Title: Coenzyme A

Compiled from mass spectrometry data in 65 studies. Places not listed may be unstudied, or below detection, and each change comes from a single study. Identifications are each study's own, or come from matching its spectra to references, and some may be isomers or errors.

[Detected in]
* liver (Mus musculus)  11 studies
* cultured cells (Saccharomyces cerevisiae)  4 studies
* brain (Mus musculus)  3 studies
* heart (Mus musculus)  3 studies
* liver (Rattus norvegicus)  3 studies
* cultured cells (Escherichia coli)  2 studies
* HEK293 cells (Homo sapiens)  2 studies
* kidney (Mus musculus)  2 studies
* L1 larva (Caenorhabditis elegans)  1 study
* embryo (Danio rerio)  1 study
* HepG2 cells (Homo sapiens)  1 study
* fibroblasts (Homo sapiens)  1 study
* HaCaT cells (Homo sapiens)  1 study
* neutrophils (Homo sapiens)  1 study
* A549 cells (Homo sapiens)  1 study
* A549 cells (Homo sapiens with Rickettsia parkeri)  1 study
* K562 cells (Homo sapiens)  1 study
* colorectal cancer cells (Homo sapiens)  1 study
* cortical organoids (Homo sapiens)  1 study
* BT-474 cells (Homo sapiens)  1 study
* CAL-120 cells (Homo sapiens)  1 study
* HCC1806 cells (Homo sapiens)  1 study
* Hs 578T cells (Homo sapiens)  1 study
* MCF7 cells (Homo sapiens)  1 study
* MDA-MB-231 cells (Homo sapiens)  1 study
* MDA-MB-468 cells (Homo sapiens)  1 study
* SUM159PT cells (Homo sapiens)  1 study
* iPSC-derived cardiomyocytes (Homo sapiens)  1 study
* MIA PaCa-2 cells (Homo sapiens)  1 study
* CAL-51 cells (Homo sapiens)  1 study
* HEK293T cells (Homo sapiens)  1 study
* clear cell renal cell carcinoma (Homo sapiens)  1 study
* kidney (Homo sapiens)  1 study
* left ventricle (Homo sapiens)  1 study
* right ventricle (Homo sapiens)  1 study
* lymphoblastoid cell lines (Homo sapiens)  1 study
* iPSC-derived neural progenitor cells (Homo sapiens)  1 study
* 143B cells (Homo sapiens)  1 study
* 143B cells (Homo sapiens with Saccharomyces cerevisiae)  1 study
* tumor interstitial fluid (Mus musculus)  1 study
* kidney cortex (Mus musculus)  1 study
* skeletal muscle (Mus musculus)  1 study
* soft tissue sarcoma (Mus musculus)  1 study
* stress erythroid progenitors (Mus musculus)  1 study
* Fh1fl/fl cells (Mus musculus)  1 study
* Fh1-/- cells (Mus musculus)  1 study
* kidney epithelial cells (Mus musculus)  1 study
* CD8+ T cells (Mus musculus)  1 study
* choroid plexus (Mus musculus)  1 study
* MEL cells (Mus musculus)  1 study
* cecum (Mus musculus)  1 study
* small intestine (Mus musculus)  1 study
* embryonic liver (Mus musculus)  1 study
* embryonic cerebrospinal fluid (Mus musculus)  1 study
* blood serum (Mus musculus)  1 study
* frontal cortex (Mus musculus)  1 study
* extraocular muscle (Mus musculus)  1 study
* lung (Mus musculus)  1 study
* pancreas (Mus musculus)  1 study
* thymus (Mus musculus)  1 study
* tongue (Mus musculus)  1 study
* bladder (Mus musculus)  1 study
* Pfa1 cells (Mus musculus)  1 study
* lung tumor-derived cell lines (Mus musculus)  1 study
* astrocytes (Mus musculus)  1 study
* small cell lung cancer cells (Mus musculus)  1 study
* skeletal muscle (Oryctolagus cuniculus)  1 study
* infected red blood cells (Plasmodium falciparum with Homo sapiens)  1 study
* cultured cells (Porphyromonas gingivalis)  1 study
* cultured cells (Salmonella enterica)  1 study
* adult female worms (Schistosoma mansoni)  1 study

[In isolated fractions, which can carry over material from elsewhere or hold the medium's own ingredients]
* culture medium (Mus musculus)  1 study

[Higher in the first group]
* 10 µM Fasnall vs vehicle — human BT-474 breast cancer cells — 1.6x (n=3)
* 20 µM Fasnall vs vehicle — human BT-474 breast cancer cells — 1.8x (n=3)
* Fh1 knockout vs Fh1fl/fl, both with non-targeting siRNA — mouse Fh1-/- kidney-derived cell clones CL1 and CL19 vs mouse Fh1fl/fl kidney-derived cells — 2.6x (n=5)
* Fh1 knockout vs Fh1 floxed, both with Cas9 only — Fh1 floxed mouse kidney epithelial cells expressing Cas9 — 1.7x (n=3)

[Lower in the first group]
* 40 uM Fasnall vs untreated — human BT-474 breast cancer cells (intracellular metabolites) — 1.6x (n=3)
* RBP42 knockdown (2 days) vs wild type — bloodstream-form Trypanosoma brucei brucei RBP42Ty1 conditional knockdown cells — 2.6x (n=4)
* 6 h after SAM withdrawal vs 0 h — SAM1 SAM2 double-knockout Saccharomyces cerevisiae cells (CEN.PK) — 3x (n=3)
* 15 h after SAM withdrawal vs 0 h — SAM1 SAM2 double-knockout Saccharomyces cerevisiae cells (CEN.PK) — 2x (n=3)
* 24-month-old vs 3-month-old — kidney of female C57BL/6NCrl mice — 1.6x (n=7)
* 24-month-old vs 3-month-old — kidney of male C57BL/6NCrl mice — 1.9x (n=7)
* high-fat diet with 1.5% BHA vs high-fat diet alone — liver of adult male and female C57BL/6J mice — 3.6x (n=14)
* GalNAc-siChREBP vs GalNAc-siCtrl — liver of male obese-prone CD Sprague Dawley rats fed a high-fat/high-sucrose diet — 2.4x (n=4)
* GF109203X vs vehicle, both at 2000 nM folic acid — mouse erythroleukemia (MEL) cells — 2x (n=4)
* GF109203X vs vehicle, both at 100 nM folic acid — mouse erythroleukemia (MEL) cells — 10x (n=4)

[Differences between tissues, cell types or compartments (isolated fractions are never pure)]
* kidney vs liver — Mus musculus — quantified only in liver (n=3)